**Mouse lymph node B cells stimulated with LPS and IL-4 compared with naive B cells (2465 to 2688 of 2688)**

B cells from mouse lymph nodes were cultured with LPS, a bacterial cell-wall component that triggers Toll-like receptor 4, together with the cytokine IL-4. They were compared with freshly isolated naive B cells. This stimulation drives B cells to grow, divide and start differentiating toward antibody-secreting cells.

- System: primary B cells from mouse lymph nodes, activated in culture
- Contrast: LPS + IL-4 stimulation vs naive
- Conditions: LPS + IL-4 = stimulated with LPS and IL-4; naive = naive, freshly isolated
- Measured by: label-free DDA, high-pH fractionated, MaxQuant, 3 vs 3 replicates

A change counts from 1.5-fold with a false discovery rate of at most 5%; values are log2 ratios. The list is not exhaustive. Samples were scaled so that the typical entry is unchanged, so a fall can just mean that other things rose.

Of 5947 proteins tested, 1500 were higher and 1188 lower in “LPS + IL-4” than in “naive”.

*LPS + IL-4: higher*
gene	protein_name	log2_ratio	consistent_replicates	q
Eif3d	Eukaryotic translation initiation factor 3 subunit D	+0.9	3/3	0.0002
Stat2	Signal transducer and activator of transcription 2	+0.9	3/3	0.003
Cct6a	T-complex protein 1 subunit zeta	+0.9	3/3	0.0009
Rpl23	Large ribosomal subunit protein uL14	+0.9	3/3	0.0005
Fabp5	Fatty acid-binding protein 5	+0.9	3/3	0.05
Mrpl3	Large ribosomal subunit protein uL3m	+0.9	3/3	0.03
Eif3k	Eukaryotic translation initiation factor 3 subunit K	+0.9	3/3	0.03
Atxn2l	Ataxin-2-like protein	+0.9	3/3	0.002
Cd40	Tumor necrosis factor receptor superfamily member 5	+0.8	3/3	0.003
Dcaf8	DDB1- and CUL4-associated factor 8	+0.8	3/3	0.005
Glipr2	Golgi-associated plant pathogenesis-related protein 1	+0.8	3/3	0.04
Mrpl53	Large ribosomal subunit protein mL53	+0.8	3/3	0.05
Abcf1	ATP-binding cassette sub-family F member 1	+0.8	3/3	0.004
Mrps34	Small ribosomal subunit protein mS34	+0.8	3/3	0.02
Eif3e	Eukaryotic translation initiation factor 3 subunit E	+0.8	3/3	0.0002
Nup50	Nuclear pore complex protein Nup50	+0.8	3/3	0.006
Hmbs	Porphobilinogen deaminase	+0.8	3/3	0.01
Pdcl3	Phosducin-like protein 3	+0.8	3/3	0.003
Rpl10a	Large ribosomal subunit protein uL1	+0.8	3/3	0.0002
Armc1	Armadillo repeat-containing protein 1	+0.8	3/3	0.01
Ighg1	Ig gamma-1 chain C region secreted form	+0.8	3/3	0.03
Rpap3	RNA polymerase II-associated protein 3	+0.8	3/3	0.003
Ywhae	14-3-3 protein epsilon	+0.8	3/3	0.0002
Ipo8	Importin-8	+0.8	3/3	0.04
Cacybp	Calcyclin-binding protein	+0.8	3/3	0.0005
Rps11	Small ribosomal subunit protein uS17	+0.8	3/3	0.0002
Hnrnpdl	Heterogeneous nuclear ribonucleoprotein D-like	+0.8	3/3	0.002
Emc1	ER membrane protein complex subunit 1	+0.8	3/3	0.002
Ccdc124	Coiled-coil domain-containing protein 124	+0.8	3/3	0.01
Xpo5	Exportin-5	+0.8	3/3	0.001
Btaf1	B-TFIID TATA-box binding protein associated factor 1	+0.8	3/3	0.005
Stoml2	Stomatin-like protein 2, mitochondrial	+0.8	3/3	0.005
Pnpt1	Polyribonucleotide nucleotidyltransferase 1, mitochondrial	+0.8	3/3	0.002
Rpl14	Large ribosomal subunit protein eL14	+0.8	3/3	0.01
Mocs3	Adenylyltransferase and sulfurtransferase MOCS3	+0.8	3/3	0.0006
Thumpd3	tRNA (guanine(6)-N(2))-methyltransferase THUMP3	+0.8	3/3	0.002
Efhd2	EF-hand domain-containing protein D2	+0.8	3/3	0.005
Rack1	Small ribosomal subunit protein RACK1	+0.8	3/3	0.0004
Mettl16	RNA N(6)-adenosine-methyltransferase METTL16	+0.8	3/3	0.003
Dnaja2	DnaJ homolog subfamily A member 2	+0.8	3/3	0.0004
Mta1	Metastasis-associated protein MTA1	+0.8	3/3	0.01
Hsp90aa1	Heat shock protein HSP 90-alpha	+0.8	3/3	0.0002
Tasor	Protein TASOR	+0.8	3/3	0.01
Picalm	Phosphatidylinositol-binding clathrin assembly protein	+0.8	3/3	0.003
Rpl38	Large ribosomal subunit protein eL38	+0.8	3/3	0.03
Usp15	Ubiquitin carboxyl-terminal hydrolase 15	+0.8	3/3	0.008
Cdc37	Hsp90 co-chaperone Cdc37	+0.8	3/3	0.002
Nme1	Nucleoside diphosphate kinase A	+0.8	3/3	0.0002
Dynlt1	Dynein light chain Tctex-type 1	+0.8	3/3	0.04
Hypk	Huntingtin-interacting protein K	+0.8	3/3	0.04
Eif5	Eukaryotic translation initiation factor 5	+0.8	3/3	0.0004
Vma22	Vacuolar ATPase assembly protein VMA22	+0.8	3/3	0.009
Rpl22	Large ribosomal subunit protein eL22	+0.8	3/3	0.0008
Tpd52l2	Tumor protein D54	+0.8	3/3	0.02
Cct8	T-complex protein 1 subunit theta	+0.8	3/3	0.0001
Nom1	Nucleolar MIF4G domain-containing protein 1	+0.8	3/3	0.02
Rps16	Small ribosomal subunit protein uS9	+0.8	3/3	0.04
Rpp38	Ribonuclease P protein subunit p38	+0.8	3/3	0.02
Armc8	Armadillo repeat-containing protein 8	+0.8	3/3	0.006
Rps6ka1	Ribosomal protein S6 kinase alpha-1	+0.8	3/3	0.03
Upf1	Regulator of nonsense transcripts 1	+0.8	3/3	0.0003
Aarsd1	Alanyl-tRNA editing protein Aarsd1	+0.8	3/3	0.006
Nudcd1	NudC domain-containing protein 1	+0.8	3/3	0.01
Syap1	Synapse-associated protein 1	+0.8	3/3	0.02
Vbp1	Prefoldin subunit 3	+0.8	3/3	0.01
Vcp	Transitional endoplasmic reticulum ATPase	+0.8	3/3	0.0004
Tmx2	Thioredoxin-related transmembrane protein 2	+0.8	3/3	0.02
Exoc2	Exocyst complex component 2	+0.8	3/3	0.009
Ube2k	Ubiquitin-conjugating enzyme E2 K	+0.8	3/3	0.0008
Eif2s3x	Eukaryotic translation initiation factor 2 subunit 3, X-linked	+0.8	3/3	0.001
Ppp4c	Serine/threonine-protein phosphatase 4 catalytic subunit	+0.8	3/3	0.007
Chordc1	Cysteine and histidine-rich domain-containing protein 1	+0.8	3/3	0.002
Gtf2i	General transcription factor II-I	+0.8	3/3	0.003
Rrp9	U3 small nucleolar RNA-interacting protein 2	+0.8	3/3	0.002
Rpl11	Large ribosomal subunit protein uL5	+0.8	3/3	0.008
Atad3a	ATPase family AAA domain-containing protein 3A	+0.8	3/3	0.002
Tbc1d15	TBC1 domain family member 15	+0.8	3/3	0.003
Slc25a1	Tricarboxylate transport protein, mitochondrial	+0.8	3/3	0.006
Iscu	Iron-sulfur cluster assembly enzyme ISCU	+0.8	3/3	0.03
Rtn4	Reticulon-4	+0.8	3/3	0.01
Snx8	Sorting nexin-8	+0.8	3/3	0.009
Nmi	N-myc-interactor	+0.8	3/3	0.004
Hsd17b12	Very-long-chain 3-oxoacyl-CoA reductase	+0.8	3/3	0.004
Crtc2	CREB-regulated transcription coactivator 2	+0.8	3/3	0.04
Chd1	Chromodomain-helicase-DNA-binding protein 1	+0.8	3/3	0.007
Syncrip	Heterogeneous nuclear ribonucleoprotein Q	+0.8	3/3	0.0005
Tomm40	Mitochondrial import receptor subunit TOM40 homolog	+0.8	3/3	0.03
Cert1	Ceramide transfer protein	+0.8	3/3	0.05
Sap30bp	SAP30-binding protein	+0.8	3/3	0.01
Pom121	Nuclear envelope pore membrane protein POM 121	+0.8	3/3	0.01
Dnajb11	DnaJ homolog subfamily B member 11	+0.8	3/3	0.001
Mnat1	CDK-activating kinase assembly factor MAT1	+0.8	3/3	0.02
Nfkb1	Nuclear factor NF-kappa-B p105 subunit	+0.8	3/3	0.0009
Rpusd2	Pseudouridylate synthase RPUSD2	+0.8	3/3	0.02
Mrpl41	Large ribosomal subunit protein mL41	+0.8	3/3	0.02
Mrps35	Small ribosomal subunit protein mS35	+0.8	3/3	0.02
Znf593	Zinc finger protein 593	+0.8	3/3	0.009
Csnk2a1	Casein kinase II subunit alpha	+0.7	3/3	0.003
Marchf5	E3 ubiquitin-protein ligase MARCHF5	+0.7	3/3	0.03
Rexo4	RNA exonuclease 4	+0.7	3/3	0.004
Pdxdc1	Pyridoxal-dependent decarboxylase domain-containing protein 1	+0.7	3/3	0.04
Zc3h18	Zinc finger CCCH domain-containing protein 18	+0.7	3/3	0.03
Dimt1	Dimethyladenosine transferase	+0.7	3/3	0.003
Tcp1	T-complex protein 1 subunit alpha	+0.7	3/3	0.002
Rpl5	Large ribosomal subunit protein uL18	+0.7	3/3	0.0006
Nubp2	Cytosolic Fe-S cluster assembly factor NUBP2	+0.7	3/3	0.01
Pycr2	Pyrroline-5-carboxylate reductase 2	+0.7	3/3	0.004
Cct5	T-complex protein 1 subunit epsilon	+0.7	3/3	0.0002
Apobec3	DNA dC->dU-editing enzyme APOBEC-3	+0.7	3/3	0.001
Ube4b	Ubiquitin conjugation factor E4 B	+0.7	3/3	0.01
Ythdf3	YTH domain-containing family protein 3	+0.7	3/3	0.008
Drg1	Developmentally-regulated GTP-binding protein 1	+0.7	3/3	0.001
Cul1	Cullin-1	+0.7	3/3	0.006
Oat	Ornithine aminotransferase, mitochondrial	+0.7	3/3	0.004
Gnl1	Guanine nucleotide-binding protein-like 1	+0.7	3/3	0.01
Erbin	Erbin	+0.7	3/3	0.01
Tnpo3	Transportin-3	+0.7	3/3	0.006
Rpl29	Large ribosomal subunit protein eL29	+0.7	3/3	0.003
Septin2	Septin-2	+0.7	3/3	0.009
Lrrc59	Leucine-rich repeat-containing protein 59	+0.7	3/3	0.003
Slc25a3	Solute carrier family 25 member 3	+0.7	3/3	0.001
Psmc1	26S proteasome regulatory subunit 4	+0.7	3/3	0.0004
Txn	Thioredoxin	+0.7	3/3	0.006
Rbm28	RNA-binding protein 28	+0.7	3/3	0.002
Nup214	Nuclear pore complex protein Nup214	+0.7	3/3	0.02
Txnrd1	Thioredoxin reductase 1, cytoplasmic	+0.7	3/3	0.04
Psmc2	26S proteasome regulatory subunit 7	+0.7	3/3	0.001
H2-DMb1	Class II histocompatibility antigen, M beta 1 chain	+0.7	3/3	0.05
Igf2r	Cation-independent mannose-6-phosphate receptor	+0.7	3/3	0.02
Dhx29	ATP-dependent RNA helicase DHX29	+0.7	3/3	0.007
Arfgap2	ADP-ribosylation factor GTPase-activating protein 2	+0.7	3/3	0.02
Ranbp1	Ran-specific GTPase-activating protein	+0.7	3/3	0.003
Rps10	Small ribosomal subunit protein eS10	+0.7	3/3	0.006
Selenos	Selenoprotein S	+0.7	3/3	0.02
Stat4	Signal transducer and activator of transcription 4	+0.7	3/3	0.04
Trim25	E3 ubiquitin/ISG15 ligase TRIM25	+0.7	3/3	0.007
Hspd1	60 kDa heat shock protein, mitochondrial	+0.7	3/3	0.001
Cct4	T-complex protein 1 subunit delta	+0.7	3/3	0.0007
Nup205	Nucleoporin 205	+0.7	3/3	0.001
Unc93b1	Protein unc-93 homolog B1	+0.7	3/3	0.01
Ddx19a	ATP-dependent RNA helicase DDX19A	+0.7	3/3	0.008
Ghitm	Growth hormone-inducible transmembrane protein	+0.7	3/3	0.05
Sars1	Serine--tRNA ligase, cytoplasmic	+0.7	3/3	0.0005
Psmd7	26S proteasome non-ATPase regulatory subunit 7	+0.7	3/3	0.02
Suz12	Polycomb protein Suz12	+0.7	3/3	0.02
Psmd1	26S proteasome non-ATPase regulatory subunit 1	+0.7	3/3	0.0008
Emc3	ER membrane protein complex subunit 3	+0.7	3/3	0.04
Mrpl37	Large ribosomal subunit protein mL37	+0.7	3/3	0.009
Emc2	ER membrane protein complex subunit 2	+0.7	3/3	0.02
Cul4b	Cullin-4B	+0.7	3/3	0.001
Hspe1	10 kDa heat shock protein, mitochondrial	+0.7	3/3	0.001
Ncstn	Nicastrin	+0.7	3/3	0.03
Gtf2h4	General transcription factor IIH subunit 4	+0.7	3/3	0.03
Ahctf1	Protein ELYS	+0.7	3/3	0.002
Timm29	Mitochondrial import inner membrane translocase subunit Tim29	+0.7	3/3	0.05
Gbf1	Golgi-specific brefeldin A-resistance guanine nucleotide exchange factor 1	+0.7	3/3	0.02
Mrpl14	Large ribosomal subunit protein uL14m	+0.7	3/3	0.03
Timm50	Mitochondrial import inner membrane translocase subunit TIM50	+0.7	3/3	0.003
Nucb2	Nucleobindin-2	+0.7	3/3	0.03
Mrps15	Small ribosomal subunit protein uS15m	+0.7	3/3	0.02
Nup107	Nuclear pore complex protein Nup107	+0.7	3/3	0.003
Trmt6	tRNA (adenine(58)-N(1))-methyltransferase non-catalytic subunit TRM6	+0.7	3/3	0.01
Ctsz	Cathepsin Z	+0.7	3/3	0.003
Ly9	T-lymphocyte surface antigen Ly-9	+0.7	3/3	0.003
Dnaaf10	Dynein axonemal assembly factor 10	+0.7	3/3	0.03
Ttc1	Tetratricopeptide repeat protein 1	+0.7	3/3	0.02
Srrm2	Serine/arginine repetitive matrix protein 2	+0.7	3/3	0.001
Mesd	LRP chaperone MESD	+0.7	3/3	0.02
Bcap29	B-cell receptor-associated protein 29	+0.7	3/3	0.02
Dapp1	Dual adapter for phosphotyrosine and 3-phosphotyrosine and 3-phosphoinositide	+0.7	3/3	0.04
Ogt	UDP-N-acetylglucosamine--peptide N-acetylglucosaminyltransferase 110 kDa subunit	+0.7	3/3	0.003
Irf8	Interferon regulatory factor 8	+0.7	3/3	0.02
Cnot2	CCR4-NOT transcription complex subunit 2	+0.7	3/3	0.01
Rpl10/Rpl10l	Large ribosomal subunit protein uL16	+0.7	3/3	0.007
Pbdc1	Protein PBDC1	+0.7	3/3	0.04
Mif	Macrophage migration inhibitory factor	+0.7	3/3	0.01
Agps	Alkyldihydroxyacetonephosphate synthase, peroxisomal	+0.6	3/3	0.008
Ubxn4	UBX domain-containing protein 4	+0.6	3/3	0.03
Adrm1	Proteasomal ubiquitin receptor ADRM1	+0.6	3/3	0.02
Edf1	Endothelial differentiation-related factor 1	+0.6	3/3	0.04
Stat3	Signal transducer and activator of transcription 3	+0.6	3/3	0.0005
Tram1	Translocating chain-associated membrane protein 1	+0.6	3/3	0.02
Pcm1	Pericentriolar material 1 protein	+0.6	3/3	0.03
Cct3	T-complex protein 1 subunit gamma	+0.6	3/3	0.0008
Wdr18	WD repeat-containing protein 18	+0.6	3/3	0.02
Pelp1	Proline-, glutamic acid- and leucine-rich protein 1	+0.6	3/3	0.008
Aprt	Adenine phosphoribosyltransferase	+0.6	3/3	0.04
Emg1	Ribosomal RNA small subunit methyltransferase NEP1	+0.6	3/3	0.006
Ccdc25	Coiled-coil domain-containing protein 25	+0.6	3/3	0.03
Pfdn2	Prefoldin subunit 2	+0.6	3/3	0.02
Psmc6	26S proteasome regulatory subunit 10B	+0.6	3/3	0.004
Eif6	Eukaryotic translation initiation factor 6	+0.6	3/3	0.005
Ly75	Lymphocyte antigen 75	+0.6	3/3	0.02
P4hb	Protein disulfide-isomerase	+0.6	3/3	0.001
Baz1a	Bromodomain adjacent to zinc finger domain protein 1A	+0.6	3/3	0.002
Carm1	Histone-arginine methyltransferase CARM1	+0.6	3/3	0.05
Pgam5	Serine/threonine-protein phosphatase PGAM5, mitochondrial	+0.6	3/3	0.05
Phgdh	D-3-phosphoglycerate dehydrogenase	+0.6	3/3	0.005
Elp1	Elongator complex protein 1	+0.6	3/3	0.005
Nup98	Nuclear pore complex protein Nup98-Nup96	+0.6	3/3	0.001
Rnf20	E3 ubiquitin-protein ligase BRE1A	+0.6	3/3	0.02
Psmd2	26S proteasome non-ATPase regulatory subunit 2	+0.6	3/3	0.0005
Exoc4	Exocyst complex component 4	+0.6	3/3	0.02
Usp25	Ubiquitin carboxyl-terminal hydrolase 25	+0.6	3/3	0.02
Ppil3	Peptidyl-prolyl cis-trans isomerase-like 3	+0.6	3/3	0.01
Ppp1r10	Serine/threonine-protein phosphatase 1 regulatory subunit 10	+0.6	3/3	0.05
Zranb2	Zinc finger Ran-binding domain-containing protein 2	+0.6	3/3	0.02
Pdlim1	PDZ and LIM domain protein 1	+0.6	3/3	0.03
Nup188	Nucleoporin NUP188	+0.6	3/3	0.02
Tma16	Translation machinery-associated protein 16	+0.6	3/3	0.02

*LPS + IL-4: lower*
symbol	name	log2_ratio	consistent_replicates	q
Iars2	Isoleucine--tRNA ligase, mitochondrial	-0.6	3/3	0.004
Rtf1	RNA polymerase-associated protein RTF1 homolog	-0.6	3/3	0.005
Rbm26	RNA-binding protein 26	-0.6	3/3	0.004
Stk24	Serine/threonine-protein kinase 24	-0.6	3/3	0.005
Wdr82	WD repeat-containing protein 82	-0.6	3/3	0.02
Prrc1	Protein PRRC1	-0.6	3/3	0.05
Stag1	Cohesin subunit SA-1	-0.6	3/3	0.01
Acadl	Long-chain specific acyl-CoA dehydrogenase, mitochondrial	-0.6	3/3	0.001
Prkcd	Protein kinase C delta type	-0.6	3/3	0.002
Sart3	Spliceosome associated factor 3, U4/U6 recycling protein	-0.6	3/3	0.004
Fh	Fumarate hydratase, mitochondrial	-0.6	3/3	0.0005
Ppp6c	Serine/threonine-protein phosphatase 6 catalytic subunit	-0.6	3/3	0.02
Cwf19l1	CWF19-like protein 1	-0.6	3/3	0.008
Steep1	STING ER exit protein	-0.6	3/3	0.05